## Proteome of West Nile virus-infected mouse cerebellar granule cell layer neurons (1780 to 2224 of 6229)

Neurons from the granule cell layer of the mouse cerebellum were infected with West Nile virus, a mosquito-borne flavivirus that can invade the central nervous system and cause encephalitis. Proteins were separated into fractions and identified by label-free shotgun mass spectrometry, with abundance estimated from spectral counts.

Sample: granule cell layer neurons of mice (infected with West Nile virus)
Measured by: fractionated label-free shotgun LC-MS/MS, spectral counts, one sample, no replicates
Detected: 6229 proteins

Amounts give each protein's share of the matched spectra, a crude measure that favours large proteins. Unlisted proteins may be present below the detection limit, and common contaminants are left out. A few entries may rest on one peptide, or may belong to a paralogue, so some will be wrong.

Ankib1: 120 ppm; Prmt5: 120 ppm; Tuba1b: 120 ppm; Shank2: 120 ppm; Ppp4r3a: 120 ppm; Mfn2: 120 ppm; Prkca: 120 ppm; Mical3: 120 ppm; Rap1b: 120 ppm; Prpf40b: 120 ppm; Larp7: 120 ppm; Dock10: 120 ppm.
Rnpep: 120 ppm; Mab21l1: 120 ppm; Wdr82: 120 ppm; Agps: 120 ppm; Nedd4l: 120 ppm; Arpc5: 120 ppm; Pdlim5: 120 ppm; Ddx18: 120 ppm; Tdrd3: 120 ppm; Aldh3a2: 120 ppm; Gdap1: 120 ppm; Fchsd2: 120 ppm.
Uba5: 120 ppm; Uqcrh: 120 ppm; Bud31: 120 ppm; Drg1: 120 ppm; Rps20: 120 ppm; Arfgef2: 120 ppm; Cpt2: 120 ppm; Lcp1: 120 ppm; Stmn2: 120 ppm; Phf20l1: 120 ppm; Sar1a: 120 ppm; Rbbp6: 120 ppm.
Mob4: 120 ppm; Stx1a: 120 ppm; Vps26b: 120 ppm; Prex1: 120 ppm; Gatd3: 120 ppm; Nefl: 120 ppm; Snca: 120 ppm; Tbc1d10b: 120 ppm; Cpe: 120 ppm; Txn2: 120 ppm; Calb2: 120 ppm; Elob: 120 ppm.
Ccdc6: 120 ppm; Pkn1: 120 ppm; Gnb4: 120 ppm; Gorasp2: 120 ppm; Exog: 120 ppm; Slc27a4: 120 ppm; Stt3a: 120 ppm; Cnot2: 120 ppm; Scarb2: 110 ppm; Golga5: 110 ppm; Pgap1: 110 ppm; Ssbp1: 110 ppm.
Washc4: 110 ppm; Tnpo3: 110 ppm; Usp11: 110 ppm; Adam22: 110 ppm; Bcl7a/Bcl7b/Bcl7c: 110 ppm; Txndc12: 110 ppm; Rpa1: 110 ppm; Dtx3l: 110 ppm; Vac14: 110 ppm; Pip4k2b: 110 ppm; Nutf2: 110 ppm; Mtss1: 110 ppm.
Ehd3: 110 ppm; Ppil1: 110 ppm; Atp5me: 110 ppm; Map2k1/Map2k2: 110 ppm; Kpna1: 110 ppm; Arhgap21: 110 ppm; Ate1: 110 ppm; Wdr48: 110 ppm; Wapl: 110 ppm; Gsk3a: 110 ppm; H2bc12/H2bc21: 110 ppm; Sqstm1: 110 ppm.
Vps36: 110 ppm; Pgam5: 110 ppm; Acsl4: 110 ppm; Crnkl1: 110 ppm; Camkk2: 110 ppm; Ago2: 110 ppm; Cplx2: 110 ppm; Vasp: 110 ppm; Cdv3: 110 ppm; Sez6: 110 ppm; Gprasp1: 110 ppm; Ubqln1: 110 ppm.
Anxa7: 110 ppm; Tceal5: 110 ppm; Cwc15: 110 ppm; Sh3bgrl: 110 ppm; RtcA: 110 ppm; Pcnp: 110 ppm; Fam171a2: 110 ppm; Emc2: 110 ppm; Gdpd1: 110 ppm; Eif3m: 110 ppm; Strip1: 110 ppm; Cd47: 110 ppm.
Kifbp: 110 ppm; Reep2: 110 ppm; Larp1: 110 ppm; Hdac1/Hdac2: 110 ppm; Rsu1: 110 ppm; Gnl3l: 110 ppm; Prdx3: 110 ppm; Slc1a2: 110 ppm; Septin6: 110 ppm; Evl: 110 ppm; Wdr33: 110 ppm; Gnl1: 110 ppm.
Wrnip1: 110 ppm; Pex19: 110 ppm; Chd8: 110 ppm; Nhlrc2: 110 ppm; Slc27a1: 110 ppm; Ppp2r5c: 110 ppm; Rpl34: 110 ppm; Tprn: 110 ppm; Brd7: 110 ppm; Mesd: 110 ppm; Bcr: 110 ppm; Prrc1: 110 ppm.
Ntrk2: 110 ppm; Stk24/Stk25: 110 ppm; Sez6l2: 110 ppm; Smap: 110 ppm; Snx3: 110 ppm; Tmed4: 110 ppm; Washc5: 110 ppm; Vps18: 110 ppm; Rabl6: 110 ppm; Gmds: 110 ppm; Mvp: 110 ppm; Calmodulin (CALM_MOUSE): 110 ppm.
Ptk2: 110 ppm; Arhgap5: 110 ppm; Pnkp: 110 ppm; Hagh: 110 ppm; Rpl15: 110 ppm; Rpl37a: 110 ppm; Tppp3: 110 ppm; Mcts1: 110 ppm; Mapk8: 110 ppm; Inpp1: 110 ppm; Cdc40: 110 ppm; Tfip11: 110 ppm.
Alcam: 110 ppm; Cisd1: 110 ppm; Chmp4b: 110 ppm; Ctc1: 110 ppm; Sv2b: 110 ppm; Spen: 110 ppm; Parn: 110 ppm; Pfdn6: 110 ppm; Fut8: 110 ppm; Nub1: 110 ppm; Sfxn3: 110 ppm; Mark1: 110 ppm.
Spcs2: 110 ppm; Bcap31: 110 ppm; Seh1l: 110 ppm; Raver1: 110 ppm; Gclc: 110 ppm; Gmppb: 110 ppm; Syp: 110 ppm; Plcl2: 110 ppm; Ehmt2: 110 ppm; Atl1: 110 ppm; Aars2: 110 ppm; Psmb3: 110 ppm.
Map2k4: 110 ppm; Rbm15b: 110 ppm; Vcam1: 110 ppm; Dhfr: 110 ppm; Afap1: 110 ppm; Jup: 110 ppm; Gabbr1: 110 ppm; Exoc6b: 110 ppm; Tm9sf4: 110 ppm; Vwa8: 110 ppm; Dock4: 110 ppm; Grm3: 110 ppm.
Hgs: 110 ppm; Asrgl1: 110 ppm; Negr1: 110 ppm; Gfpt1: 110 ppm; Pgm2: 110 ppm; Palm: 110 ppm; Prkcg: 110 ppm; Aimp2: 110 ppm; Tor1aip1: 110 ppm; Lmtk3: 110 ppm; Pip5k1c: 110 ppm; Brsk2: 110 ppm.
Itpr2: 110 ppm; Ubap2: 110 ppm; Oxr1: 110 ppm; Naa25: 110 ppm; Hspa14: 110 ppm; Carm1: 110 ppm; Dlgap4: 110 ppm; Snx30: 110 ppm; Setd2: 110 ppm; P4ha1: 110 ppm; Abi1: 110 ppm; Cpne1: 110 ppm.
Fam114a2: 110 ppm; Sfr1: 110 ppm; Cdc23: 110 ppm; Kctd12: 110 ppm; Abcf3: 110 ppm; Mndal: 110 ppm; Cog7: 110 ppm; Rad50: 110 ppm; Mogs: 110 ppm; Ep300: 110 ppm; Sh3kbp1: 110 ppm; Creld1: 110 ppm.
Pcm1: 110 ppm; Atp13a1: 110 ppm; Fkbp1a: 110 ppm; Copz1: 110 ppm; Cab39: 110 ppm; Snrpa: 110 ppm; Eif1b: 100 ppm; Eif2ak2: 100 ppm; Znf148: 100 ppm; Ecsit: 100 ppm; Aplp2: 100 ppm; Tsfm: 100 ppm.
Osbp: 100 ppm; Rpl27a: 100 ppm; Ttl: 100 ppm; Scaf8: 100 ppm; Slc1a4: 100 ppm; Exoc3: 100 ppm; Sacs: 100 ppm; Ccdc22: 100 ppm; Cdc73: 100 ppm; Pgp: 100 ppm; Myg1: 100 ppm; Cluh: 100 ppm.
Shmt1: 100 ppm; Rnaseh2a: 100 ppm; Fbll1: 100 ppm; Emd: 100 ppm; Agk: 100 ppm; Fmnl2: 100 ppm; Zc3h11a: 100 ppm; Ptms: 100 ppm; Srbd1: 100 ppm; Ephb1: 100 ppm; Ap1m1: 100 ppm; Nebl: 100 ppm.
Emc8: 100 ppm; Diaph1: 100 ppm; Rai1: 100 ppm; Tomm34: 100 ppm; Lzic: 100 ppm; Aspscr1: 100 ppm; Arl6ip5: 100 ppm; Ube3c: 100 ppm; Abhd16a: 100 ppm; Atp5pf: 100 ppm; Akr1b1: 100 ppm; Rab5b: 100 ppm.
Nsd3: 100 ppm; Zc3h18: 100 ppm; Vps25: 100 ppm; Pik3r4: 100 ppm; Plxnc1: 100 ppm; Gga1: 100 ppm; Cmpk2: 100 ppm; Pcif1: 100 ppm; Mon2: 100 ppm; Tacc2: 100 ppm; Arrb1: 100 ppm; Lactb: 100 ppm.
Ralgapb: 100 ppm; Ints4: 100 ppm; Pycr3: 100 ppm; Ciapin1: 100 ppm; Wnk2: 100 ppm; Wasf1: 100 ppm; Rbbp7: 100 ppm; Eml4: 100 ppm; Csnk2a2: 99 ppm; Tle3: 99 ppm; Ankmy2: 99 ppm; Atp5f1e: 99 ppm.
Arhgap1: 99 ppm; Gnaz: 99 ppm; Vapb: 99 ppm; Bckdhb: 99 ppm; Pde1c: 99 ppm; Acsl1: 99 ppm; Cnbp: 99 ppm; Aftph: 99 ppm; Trir: 99 ppm; Isoc2a: 99 ppm; Setd3: 99 ppm; Ncln: 99 ppm.
Csk: 99 ppm; Ugdh: 99 ppm; Sar1b: 99 ppm; Sbds: 99 ppm; Ahcyl2: 99 ppm; Chchd6: 99 ppm; Exoc5: 99 ppm; Ppil2: 99 ppm; Lgmn: 99 ppm; Acss2: 99 ppm; Eno2: 99 ppm; Gcat: 99 ppm.
Gatad2a: 99 ppm; Pnpla8: 99 ppm; Ppp6r2: 99 ppm; Atg7: 99 ppm; Irgm1: 99 ppm; Pdcd11: 99 ppm; Scamp1: 99 ppm; Apip: 99 ppm; Ube2m: 99 ppm; Mtmr3: 99 ppm; Ap3m1: 99 ppm; Slc17a6: 99 ppm.
Nup88: 99 ppm; Ptprd/Ptprf: 99 ppm; Rbm8a: 99 ppm; Tm9sf2: 99 ppm; Prepl: 99 ppm; Sipa1l2: 99 ppm; Brd4: 99 ppm; Cfdp1: 99 ppm; Xrcc1: 99 ppm; H2bu2/H2bc26: 99 ppm; Ppp1r14b: 99 ppm; Srprb: 99 ppm.
Nsdhl: 99 ppm; Zic2: 99 ppm; Gcdh: 99 ppm; Grin2b: 99 ppm; Mrps7: 99 ppm; Ndufb5: 99 ppm; Ash2l: 99 ppm; Atf2: 99 ppm; Pnp: 99 ppm; Efl1: 99 ppm; Dnajc2: 99 ppm; Mepce: 99 ppm.
Zzef1: 99 ppm; Ppp4c: 99 ppm; Atat1: 99 ppm; Prkci: 99 ppm; Saal1: 99 ppm; Gemin5: 99 ppm; Ryr2: 99 ppm; Ppm1e: 99 ppm; Ftl1: 99 ppm; Dhx57: 99 ppm; Ak4: 99 ppm; Smarca1: 99 ppm.
Slc25a18: 99 ppm; Nrbp1: 99 ppm; H2-D1: 99 ppm; Kif5a: 94 ppm; Anapc4: 94 ppm; Ubr7: 94 ppm; Atg2b: 94 ppm; Smc6: 94 ppm; Trappc3: 94 ppm; Klc4: 94 ppm; Mms19: 94 ppm; Ppp1r8: 94 ppm.
Ssh2: 94 ppm; Cd81: 94 ppm; Rbm17: 94 ppm; Lamp1: 94 ppm; Ubxn7: 94 ppm; Cadm1: 94 ppm; Cbln1/Cbln2: 94 ppm; Tapbp: 94 ppm; Yme1l1: 94 ppm; Slc25a11: 94 ppm; Metap1: 94 ppm; Ggt7: 94 ppm.
Crkl: 94 ppm; Scg3: 94 ppm; Mlec: 94 ppm; Ctsa: 94 ppm; Nceh1: 94 ppm; Chmp5: 94 ppm; Rab12: 94 ppm; Larp4b: 94 ppm; Gid8: 94 ppm; Golga1: 94 ppm; Acsl6: 94 ppm; Tsc2: 94 ppm.
Ythdf3: 94 ppm; Lamb1: 94 ppm; Ppp2r1b: 94 ppm; Dmd: 94 ppm; Rnps1: 94 ppm; Thoc6: 94 ppm; Tmod3: 94 ppm; Cpt1a: 94 ppm; Igsf21: 94 ppm; Phyhip: 94 ppm; Strn3: 94 ppm; Acad8: 94 ppm.
Cul4a: 94 ppm; Vps13c: 94 ppm; Mark2: 94 ppm; Wasf3: 94 ppm; Pin1: 94 ppm; Snx4: 94 ppm; Vldlr: 94 ppm; Mrps27: 94 ppm; Cd9: 94 ppm; Stt3b: 94 ppm; Arglu1: 94 ppm; Nudcd2: 94 ppm.
Wdr26: 94 ppm; Custos: 94 ppm; Vps26a: 94 ppm; Rbbp9: 94 ppm; Pex5: 94 ppm; Cnpy3: 94 ppm; Cacna2d3: 94 ppm; Oxsr1: 94 ppm; Clint1: 94 ppm; Cd200: 94 ppm; Wasl: 94 ppm; Polr2d: 94 ppm.
Ndufb8: 94 ppm.